Homo sapiens GAS1 – Growth arrest-specific protein 1

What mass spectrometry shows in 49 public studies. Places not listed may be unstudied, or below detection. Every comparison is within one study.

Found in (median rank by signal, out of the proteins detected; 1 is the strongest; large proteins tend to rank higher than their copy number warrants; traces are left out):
* urine | rank 580 of 2000 (5 studies, 440 to 1200)
* NP/inner annulus fibrosus | rank 560 of 990 (1 study)
* amniotic fluid | rank 830 of 1800 (1 study)
* outer annulus fibrosus | rank 960 of 1500 (1 study)
* Ewing sarcoma xenograft tumors (Homo sapiens with Mus musculus) | rank 2200 of 5600 (1 study)
* frontal lobe | rank 2000 of 2900 (1 study)
* gingival fibroblasts (Homo sapiens with Human alphaherpesvirus 1) | rank 2700 of 5200 (1 study)
* A673 cells | rank 3200 of 6300 (1 study)
* dermal fibroblasts | rank 3500 of 7200 (2 studies, 2100 to 5000)
* DAOY cells | rank 3500 of 7000 (1 study)
* RD cells | rank 3700 of 7700 (2 studies, 2100 to 5400)
* telencephalic organoids | rank 3300 of 5900 (1 study)
* sperm | rank 3400 of 6300 (2 studies, 2700 to 4100)
* RH36 cells | rank 2900 of 4300 (1 study)
* choroid plexus organoids | rank 3600 of 6300 (1 study)
* HEK293 cells | rank 3900 of 7100 (4 studies, 3300 to 4400)
* Ewing sarcoma cells | rank 4500 of 7300 (1 study)
* retinal pigment epithelium | rank 4700 of 7100 (1 study)
* BT-549 cells | rank 4900 of 7000 (1 study)
* ovarian tumor | rank 6100 of 8900 (1 study)

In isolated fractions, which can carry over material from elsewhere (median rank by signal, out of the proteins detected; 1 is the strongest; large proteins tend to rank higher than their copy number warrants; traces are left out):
* urine, extracellular vesicles | rank 680 of 2800 (2 studies, 590 to 770)

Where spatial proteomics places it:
* plasma membrane | Flp-In 293 cells, HEK293 cells

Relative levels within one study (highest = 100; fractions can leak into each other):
* MDA-MB-157 cells 100, HCC1143 cells 66, HCC38 cells 61, SUM149PT cells 53, down to MCF7 cells 33
* HCC1599 cells 100, BT-549 cells 42, HCC2157 cells 33, HCC1937 cells 32, down to MDA-MB-453 cells 27
* REH cells cell surface 100
* COG-LL-394h cells 100, MHH-CALL-4 cells 49, SEM cells 34, DND-41 cells 31, down to COG-LL-356h cells 4

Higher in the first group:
* human ASC/TERT1 adipose-derived mesenchymal stem cells carrying an empty vector | osteogenic induction for 14 days vs growth medium (day 0), mock control cells | 2.9x (n=3)
* embryoid bodies differentiated from human H9 embryonic stem cells vs human H9 embryonic stem cells | embryoid body differentiation vs undifferentiated stem cells | 2x (n=3)
* embryoid bodies differentiated from human HS980 embryonic stem cells vs human HS980 embryonic stem cells | embryoid body differentiation vs undifferentiated stem cells | 3.3x (n=3)
* human HEK293T cells | chronic heat stress 39 °C for 4 days vs 37 °C, Hsp90α knockout | 2.8x (n=3)
* human HEK293T cells | cPDS vs untreated | 1.5x (n=5)
* kidney organoids differentiated from human induced pluripotent stem cells | day 34 vs day 22 of differentiation | 3x (n=3)
* immortalized human KM155C25 skeletal muscle satellite cells | differentiation day 1 (24 h) vs proliferating myoblasts (day -1) | 3.4x (n=3)
* immortalized human KM155C25 skeletal muscle satellite cells | differentiation day 2 (48 h) vs proliferating myoblasts (day -1) | 2.7x (n=3)
* immortalized human KM155C25 skeletal muscle satellite cells | differentiation day 3 (72 h) vs proliferating myoblasts (day -1) | 2.3x (n=3)
* immortalized human KM155C25 skeletal muscle satellite cells | differentiation day 4 (96 h) vs proliferating myoblasts (day -1) | 2.1x (n=3)
* intact dorsal forebrain-enriched telencephalic organoids grown from human H9 embryonic stem cells | day 90 vs day 60 | 1.6x (n=3)

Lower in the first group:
* human gingival fibroblasts cultured in vitro | HSV-1 infection 36 h vs 0 h | 1.6x (n=3)
* human HEK293 wild-type cells | hypoxia (1% O2, 1 week) vs normoxia (21% O2) | quantified only in Normoxia (n=3)
* human HEK293T cells | DMAC1 knockout vs wild type | quantified only in wild type (n=3)
* human HEK293T cells | NDUFAF1 knockout vs wild type | 1.9x (n=3)
* human HEK293T cells | NDUFB3 knockout vs wild type | 2.2x (n=3)
* human HEK293T cells | ATP5PD knockout vs wild type | 1.9x (n=3)
* human HFFF-TERT fibroblasts | vaccinia virus 4 h vs 18 h mock | 1.5x (n=3)
* human HFFF-TERT fibroblasts | vaccinia virus 6 h vs 18 h mock | 1.7x (n=3)
* human HFFF-TERT fibroblasts | vaccinia virus 8 h vs 18 h mock | 1.8x (n=3)
* human HFFF-TERT fibroblasts | vaccinia virus 12 h vs 18 h mock | 2.2x (n=3); this study has 2 more such comparisons
* primary human myotubes differentiated in culture from skeletal muscle myoblasts in serum-free medium | day 10 vs day 1 of differentiation, without IGF1 | quantified only in -IGF1 day 1 (n=4)
* primary human myotubes differentiated in culture from skeletal muscle myoblasts in serum-free medium | day 10 vs day 1 of differentiation, with IGF1 | quantified only in +IGF1 day 1 (n=4)
* human RD embryonal rhabdomyosarcoma cells | STAU1 knockdown vs control | 1.8x (n=3)
* human induced pluripotent stem cell-derived retinal pigment epithelium monolayers | 12 h after enzymatic dissociation vs undissociated monolayer | 3.7x (n=3)
* human induced pluripotent stem cell-derived retinal pigment epithelium monolayers | 48 h after enzymatic dissociation vs undissociated monolayer | 2.8x (n=3)

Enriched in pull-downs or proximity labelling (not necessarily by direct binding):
* streptavidin pull-downs of surface proximity-biotinylated proteins from human BLM melanoma cells | anti-PD-L1 proximity biotinylation pull-down vs IgG1 isotype control | 4x (n=3)
* human cerebrospinal fluid peptides in the flow-through of mixed-mode anion exchange glycopeptide enrichment | nanoparticle set B enrichment vs no nanoparticles | quantified only in Nanoparticle B (n=2)
* anti-HA pull-downs from human HEK293 cells | wild-type HA-N-MYC pull-down vs control pull-down | 39x (n=2)
* anti-HA pull-downs from human HEK293 cells | P44L HA-N-MYC pull-down vs control pull-down | 57x (n=2)